Proteome of Bacillus subtilis 168 (KM0) cells growing in glucose mineral salt medium (1 to 266 of 1600)

Bacillus subtilis strain KM0, a tryptophan-prototrophic derivative of the laboratory strain 168, was grown in a defined glucose mineral salt medium to mid-exponential phase. These cells were sampled just before a surfactin shock. Strain 168 carries an inactive sfp gene, which is needed to activate the surfactin synthetase, so it makes no surfactin.

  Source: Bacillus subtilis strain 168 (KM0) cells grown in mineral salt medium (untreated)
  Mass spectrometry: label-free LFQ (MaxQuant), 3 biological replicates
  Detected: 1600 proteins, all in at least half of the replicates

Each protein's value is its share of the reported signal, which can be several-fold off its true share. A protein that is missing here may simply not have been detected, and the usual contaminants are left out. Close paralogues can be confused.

1. srfAB (Surfactin synthase subunit 2)	3.1%
2. hag (Flagellin)	2.9%
3. tuf (Elongation factor Tu)	2%
4. srfAA (Surfactin synthase subunit 1)	1.7%
5. metE (5-methyltetrahydropteroyltriglutamate--homocysteine methyltransferase)	1.4%
6. icd (Isocitrate dehydrogenase [NADP])	1.3%
7. fusA (Elongation factor G)	1.2%
8. gapA (Glyceraldehyde-3-phosphate dehydrogenase 1)	1%
9. glnA (Glutamine synthetase)	1%
10. groEL (Chaperonin GroEL)	0.93%
11. rplL (Large ribosomal subunit protein bL12)	0.9%
12. citB (Aconitate hydratase A)	0.82%
13. pyc (Pyruvate carboxylase)	0.8%
14. eno (Enolase)	0.8%
15. fbaA (Probable fructose-bisphosphate aldolase)	0.77%
16. mdh (Malate dehydrogenase)	0.77%
17. rpoC (DNA-directed RNA polymerase subunit beta')	0.74%
18. tig (Trigger factor)	0.71%
19. mtnK (Methylthioribose kinase)	0.67%
20. rpoB (DNA-directed RNA polymerase subunit beta)	0.67%
21. ilvC (Ketol-acid reductoisomerase (NADP(+)))	0.67%
22. hom (Homoserine dehydrogenase)	0.67%
23. gltA (Glutamate synthase [NADPH] large chain)	0.63%
24. dnaK (Chaperone protein DnaK)	0.63%
25. serA (D-3-phosphoglycerate dehydrogenase)	0.62%
26. rplE (Large ribosomal subunit protein uL5)	0.6%
27. srfAC (Surfactin synthase subunit 3)	0.59%
28. pdhD (Dihydrolipoyl dehydrogenase)	0.59%
29. pdhB (Pyruvate dehydrogenase E1 component subunit beta)	0.58%
30. rpsG (Small ribosomal subunit protein uS7)	0.58%
31. tsf (Elongation factor Ts)	0.58%
32. glyA (Serine hydroxymethyltransferase)	0.56%
33. sucC (Succinate--CoA ligase [ADP-forming] subunit beta)	0.56%
34. pgk (Phosphoglycerate kinase)	0.55%
35. pdhC (Dihydrolipoyllysine-residue acetyltransferase component of pyruvate dehydrogenase complex)	0.55%
36. aroA (Protein AroA(G))	0.55%
37. rpsE (Small ribosomal subunit protein uS5)	0.54%
38. rpsC (Small ribosomal subunit protein uS3)	0.54%
39. atpD (ATP synthase subunit beta)	0.53%
40. atpA (ATP synthase subunit alpha)	0.52%
41. rplF (Large ribosomal subunit protein uL6)	0.48%
42. pdhA (Pyruvate dehydrogenase E1 component subunit alpha)	0.48%
43. rplA (Large ribosomal subunit protein uL1)	0.48%
44. pyrAB (Carbamoyl phosphate synthase pyrimidine-specific large chain)	0.48%
45. purB (Adenylosuccinate lyase)	0.47%
46. rpsB (Small ribosomal subunit protein uS2)	0.47%
47. tkt (Transketolase)	0.46%
48. guaB (Inosine-5'-monophosphate dehydrogenase)	0.46%
49. ald (Alanine dehydrogenase)	0.45%
50. ypfD (Small ribosomal subunit protein bS1 homolog)	0.43%
51. rplB (Large ribosomal subunit protein uL2)	0.41%
52. hbs (DNA-binding protein HU 1)	0.41%
53. purL (Phosphoribosylformylglycinamidine synthase subunit PurL)	0.41%
54. yxkC (Uncharacterized protein YxkC)	0.4%
55. purH (Bifunctional purine biosynthesis protein PurH)	0.4%
56. mtnA (Methylthioribose-1-phosphate isomerase)	0.39%
57. rpsM (Small ribosomal subunit protein uS13)	0.37%
58. thrC (Threonine synthase)	0.37%
59. ptsI (Phosphoenolpyruvate-protein phosphotransferase)	0.37%
60. gndA (6-phosphogluconate dehydrogenase, NADP(+)-dependent, decarboxylating)	0.37%
61. yfmT (Benzaldehyde dehydrogenase YfmT)	0.37%
62. rpsP (Small ribosomal subunit protein bS16)	0.36%
63. rplK (Large ribosomal subunit protein uL11)	0.34%
64. ilvD (Dihydroxy-acid dehydratase)	0.34%
65. rplS (Large ribosomal subunit protein bL19)	0.34%
66. ackA (Acetate kinase)	0.33%
67. ahpC (Alkyl hydroperoxide reductase C)	0.32%
68. yjlD (NADH dehydrogenase-like protein YjlD)	0.32%
69. pdxS (Pyridoxal 5'-phosphate synthase subunit PdxS)	0.32%
70. rpsD (Small ribosomal subunit protein uS4)	0.31%
71. wapA (tRNA nuclease WapA)	0.31%
72. rpsK (Small ribosomal subunit protein uS11)	0.31%
73. guaA (GMP synthase [glutamine-hydrolyzing])	0.3%
74. citZ (Citrate synthase 2)	0.3%
75. sucD (Succinate--CoA ligase [ADP-forming] subunit alpha)	0.3%
76. oppA (Oligopeptide-binding protein OppA)	0.3%
77. pyk (Pyruvate kinase)	0.3%
78. tal (Transaldolase)	0.3%
79. aspB (Aspartate aminotransferase)	0.29%
80. gtaB (UTP--glucose-1-phosphate uridylyltransferase)	0.28%
81. rplM (Large ribosomal subunit protein uL13)	0.28%
82. tpiA (Triosephosphate isomerase)	0.27%
83. pnp (Polyribonucleotide nucleotidyltransferase)	0.27%
84. rpsH (Small ribosomal subunit protein uS8)	0.27%
85. rplN (Large ribosomal subunit protein uL14)	0.26%
86. sufB (Iron-sulfur cluster assembly protein SufB)	0.26%
87. sufC (Vegetative protein 296)	0.26%
88. yceD (General stress protein 16U)	0.26%
89. ftsH (ATP-dependent zinc metalloprotease FtsH)	0.25%
90. yxjG (Uncharacterized protein YxjG)	0.25%
91. rpoA (DNA-directed RNA polymerase subunit alpha)	0.25%
92. floA (Flotillin-like protein FloA)	0.24%
93. yumC (Ferredoxin--NADP reductase 2)	0.24%
94. rplJ (Large ribosomal subunit protein uL10)	0.24%
95. ileS (Isoleucine--tRNA ligase)	0.24%
96. prsA (Foldase protein PrsA)	0.24%
97. purA (Adenylosuccinate synthetase)	0.24%
98. sufD (Iron-sulfur cluster assembly protein SufD)	0.23%
99. gatB (Aspartyl/glutamyl-tRNA(Asn/Gln) amidotransferase subunit B)	0.23%
100. lysC (Aspartokinase 2)	0.23%
101. sat (Sulfate adenylyltransferase)	0.22%
102. aspS (Aspartate--tRNA(Asp/Asn) ligase)	0.22%
103. ppaC (Manganese-dependent inorganic pyrophosphatase)	0.22%
104. infB (Translation initiation factor IF-2)	0.22%
105. rplX (Large ribosomal subunit protein uL24)	0.22%
106. cysK (Cysteine synthase)	0.22%
107. gpmI (2,3-bisphosphoglycerate-independent phosphoglycerate mutase)	0.22%
108. sodA (Superoxide dismutase [Mn])	0.22%
109. leuA (2-isopropylmalate synthase)	0.21%
110. gltB (Glutamate synthase [NADPH] small chain)	0.21%
111. rpmA (Large ribosomal subunit protein bL27)	0.21%
112. cshA (DEAD-box ATP-dependent RNA helicase CshA)	0.21%
113. ilvB (Acetolactate synthase large subunit)	0.21%
114. leuB (3-isopropylmalate dehydrogenase)	0.21%
115. odhA (2-oxoglutarate dehydrogenase E1 component)	0.2%
116. metK (S-adenosylmethionine synthase)	0.2%
117. aroC (Chorismate synthase)	0.2%
118. sdhA (Succinate dehydrogenase flavoprotein subunit)	0.2%
119. odhB (Dihydrolipoyllysine-residue succinyltransferase component of 2-oxoglutarate dehydrogenase complex)	0.2%
120. trxA (Thioredoxin)	0.2%
121. rplQ (Large ribosomal subunit protein bL17)	0.2%
122. pgi (Glucose-6-phosphate isomerase)	0.2%
123. pta (Phosphate acetyltransferase)	0.2%
124. rplD (Large ribosomal subunit protein uL4)	0.2%
125. rplU (Large ribosomal subunit protein bL21)	0.2%
126. argG (Argininosuccinate synthase)	0.2%
127. putC (1-pyrroline-5-carboxylate dehydrogenase 2)	0.19%
128. asd (Aspartate-semialdehyde dehydrogenase)	0.19%
129. ftsZ (Cell division protein FtsZ)	0.19%
130. rplR (Large ribosomal subunit protein uL18)	0.19%
131. metQ (Methionine-binding lipoprotein MetQ)	0.19%
132. rpsJ (Small ribosomal subunit protein uS10)	0.19%
133. asnS (Asparagine--tRNA ligase)	0.19%
134. rplO (Large ribosomal subunit protein uL15)	0.19%
135. rplI (Large ribosomal subunit protein bL9)	0.19%
136. clpC (Negative regulator of genetic competence ClpC/MecB)	0.19%
137. rplT (Large ribosomal subunit protein bL20)	0.18%
138. rpmC (Large ribosomal subunit protein uL29)	0.18%
139. rpsS (Small ribosomal subunit protein uS19)	0.18%
140. rpsO (Small ribosomal subunit protein uS15)	0.18%
141. rpsI (Small ribosomal subunit protein uS9)	0.18%
142. frr (Ribosome-recycling factor)	0.18%
143. clpX (ATP-dependent Clp protease ATP-binding subunit ClpX)	0.18%
144. rplP (Large ribosomal subunit protein uL16)	0.18%
145. artP (Arginine-binding extracellular protein ArtP)	0.17%
146. dapA (4-hydroxy-tetrahydrodipicolinate synthase)	0.17%
147. lutB (Lactate utilization protein B)	0.17%
148. gatA (Glutamyl-tRNA(Gln) amidotransferase subunit A)	0.17%
149. frlB (Fructosamine deglycase FrlB)	0.17%
150. mreB (Cell shape-determining protein MreB)	0.17%
151. yitJ (Bifunctional homocysteine S-methyltransferase/5,10-methylenetetrahydrofolate reductase)	0.17%
152. ilvK (Branched-chain-amino-acid aminotransferase 2)	0.16%
153. bdhA ((R,R)-butanediol dehydrogenase)	0.16%
154. rpsL (Small ribosomal subunit protein uS12)	0.16%
155. fabI (Enoyl-[acyl-carrier-protein] reductase [NADH] FabI)	0.16%
156. rpsF (Small ribosomal subunit protein bS6)	0.16%
157. ptsH (Phosphocarrier protein HPr)	0.16%
158. purD (Phosphoribosylamine--glycine ligase)	0.16%
159. ptsG (PTS system glucose-specific EIICBA component)	0.15%
160. mcpC (Methyl-accepting chemotaxis protein McpC)	0.15%
161. infC (Translation initiation factor IF-3)	0.15%
162. rnjA (Ribonuclease J1)	0.15%
163. spoVG (Putative septation protein SpoVG)	0.15%
164. folD (Bifunctional protein FolD)	0.15%
165. thiG (Thiazole synthase)	0.15%
166. mcpB (Methyl-accepting chemotaxis protein McpB)	0.15%
167. yjlC (Uncharacterized protein YjlC)	0.14%
168. metG (Methionine--tRNA ligase)	0.14%
169. ppiB (Peptidyl-prolyl cis-trans isomerase B)	0.14%
170. yceH (Uncharacterized protein YceH)	0.14%
171. lutC (Lactate utilization protein C)	0.14%
172. greA (Transcription elongation factor GreA)	0.14%
173. rplW (Large ribosomal subunit protein uL23)	0.14%
174. pheT (Phenylalanine--tRNA ligase beta subunit)	0.14%
175. ahpF (NADH dehydrogenase)	0.14%
176. rnjB (Ribonuclease J2)	0.14%
177. secA (Protein translocase subunit SecA)	0.13%
178. leuS (Leucine--tRNA ligase)	0.13%
179. ykwC (Uncharacterized oxidoreductase YkwC)	0.13%
180. hisS (Histidine--tRNA ligase)	0.13%
181. cysI (Sulfite reductase [NADPH] hemoprotein beta-component)	0.13%
182. valS (Valine--tRNA ligase)	0.13%
183. prs (Ribose-phosphate pyrophosphokinase)	0.13%
184. cheA (Chemotaxis protein CheA)	0.13%
185. lytC (N-acetylmuramoyl-L-alanine amidase LytC)	0.13%
186. clpP (ATP-dependent Clp protease proteolytic subunit)	0.13%
187. tyrS1 (Tyrosine--tRNA ligase 1)	0.13%
188. yfmS (Putative sensory transducer protein YfmS)	0.13%
189. fabG (3-oxoacyl-[acyl-carrier-protein] reductase FabG)	0.13%
190. sdhB (Succinate dehydrogenase iron-sulfur subunit)	0.13%
191. pgcA (Phosphoglucomutase)	0.13%
192. rplC (Large ribosomal subunit protein uL3)	0.12%
193. lysS (Lysine--tRNA ligase)	0.12%
194. carB (Carbamoyl phosphate synthase arginine-specific large chain)	0.12%
195. zwf (Glucose-6-phosphate 1-dehydrogenase)	0.12%
196. leuC (3-isopropylmalate dehydratase large subunit)	0.12%
197. pfkA (ATP-dependent 6-phosphofructokinase)	0.12%
198. cysJ (Sulfite reductase [NADPH] flavoprotein alpha-component)	0.12%
199. xpt (Xanthine phosphoribosyltransferase)	0.12%
200. thrS (Threonine--tRNA ligase 1)	0.12%
201. argH (Argininosuccinate lyase)	0.12%
202. metI (Cystathionine gamma-synthase/O-acetylhomoserine (thiol)-lyase)	0.12%
203. ykpA (Uncharacterized ABC transporter ATP-binding protein YkpA)	0.12%
204. codY (Global transcriptional regulator CodY)	0.12%
205. purQ (Phosphoribosylformylglycinamidine synthase subunit PurQ)	0.12%
206. adk (Adenylate kinase)	0.12%
207. groES (Co-chaperonin GroES)	0.11%
208. glmM (Phosphoglucosamine mutase)	0.11%
209. proS (Proline--tRNA ligase)	0.11%
210. yclQ (Petrobactin-binding protein YclQ)	0.11%
211. wprA (Cell wall-associated protease)	0.11%
212. pepF (Oligopeptidase PepF)	0.11%
213. alaS (Alanine--tRNA ligase)	0.11%
214. tpx (Thiol peroxidase)	0.11%
215. pyrC (Dihydroorotase)	0.11%
216. yvgN (Glyoxal reductase)	0.11%
217. gsiB (Glucose starvation-inducible protein B)	0.11%
218. divIVA (Septum site-determining protein DivIVA)	0.11%
219. pgl (6-phosphogluconolactonase)	0.11%
220. dps (General stress protein 20U)	0.11%
221. fumC (Fumarate hydratase class II)	0.11%
222. nadC (Probable nicotinate-nucleotide pyrophosphorylase [carboxylating])	0.11%
223. yjcG (Putative phosphoesterase YjcG)	0.11%
224. rocD (Ornithine aminotransferase)	0.11%
225. hisC (Histidinol-phosphate aminotransferase)	0.11%
226. atpF (ATP synthase subunit b)	0.11%
227. purC (Phosphoribosylaminoimidazole-succinocarboxamide synthase)	0.11%
228. spo0M (Sporulation-control protein spo0M)	0.1%
229. wapI (Immunity protein WapI)	0.1%
230. rplV (Large ribosomal subunit protein uL22)	0.1%
231. yhfE (Putative aminopeptidase YhfE)	0.1%
232. metC (Cystathionine beta-lyase MetC)	0.1%
233. gltX (Glutamate--tRNA ligase)	0.1%
234. dapH (2,3,4,5-tetrahydropyridine-2,6-dicarboxylate N-acetyltransferase)	0.1%
235. nadA (Quinolinate synthase)	0.1%
236. flgG (Flagellar basal-body rod protein FlgG)	0.1%
237. thrB (Homoserine kinase)	0.1%
238. argF (Ornithine carbamoyltransferase)	0.1%
239. mbl (Cell shape-determining protein Mbl)	0.1%
240. rpsQ (Small ribosomal subunit protein uS17)	0.1%
241. ytsJ (Bifunctional malic/malolactic enzyme)	0.099%
242. pdxK (Pyridoxine kinase)	0.099%
243. rpmE (Large ribosomal subunit protein bL31)	0.099%
244. mtnD (Acireductone dioxygenase)	0.098%
245. yugI (General stress protein 13)	0.097%
246. glyS (Glycine--tRNA ligase beta subunit)	0.097%
247. bipA (Large ribosomal subunit assembly factor BipA)	0.095%
248. bioB (Biotin synthase)	0.095%
249. cheY (Chemotaxis protein CheY)	0.095%
250. argS (Arginine--tRNA ligase)	0.093%
251. lytB (Amidase enhancer)	0.092%
252. rpmD (Large ribosomal subunit protein uL30)	0.091%
253. degU (Transcriptional regulatory protein DegU)	0.091%
254. yxjH (Uncharacterized protein YxjH)	0.089%
255. pyrAA (Carbamoyl phosphate synthase pyrimidine-specific small chain)	0.088%
256. floT (Flotillin-like protein FloT)	0.087%
257. hemAT (Heme-based aerotactic transducer HemAT)	0.087%
258. accC1 (Biotin carboxylase 1)	0.085%
259. yqiT (Leucine dehydrogenase)	0.085%
260. purF (Amidophosphoribosyltransferase)	0.085%
261. yugJ (Probable NADH-dependent butanol dehydrogenase 1)	0.084%
262. sufS (Cysteine desulfurase SufS)	0.083%
263. purM (Phosphoribosylformylglycinamidine cyclo-ligase)	0.083%
264. upp (Uracil phosphoribosyltransferase)	0.083%
265. pyrG (CTP synthase)	0.083%
266. yqaP (Uncharacterized protein YqaP)	0.082%

The large surfactin synthetase subunits SrfAA and SrfAB sit near the top alongside flagellin, elongation factor Tu and glycolytic enzymes. This shows that the srfA operon is strongly expressed even though the strain cannot make the lipopeptide. Enzymes of amino acid biosynthesis such as MetE, GlnA and IlvC are also abundant, as expected in a medium without amino acids.